== Tc00.1047053507777.20 Uncharacterized protein in Trypanosoma cruzi ==

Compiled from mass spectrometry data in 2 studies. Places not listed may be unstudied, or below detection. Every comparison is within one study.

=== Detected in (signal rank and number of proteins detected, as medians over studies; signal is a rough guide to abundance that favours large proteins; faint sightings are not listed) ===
cultured cells [#190 of 1900 (1 study)]
cultured cells [#270 of 1900 (1 study)]
epimastigotes [#3200 of 7500 (1 study)]
amastigotes [#3200 of 4700 (1 study)]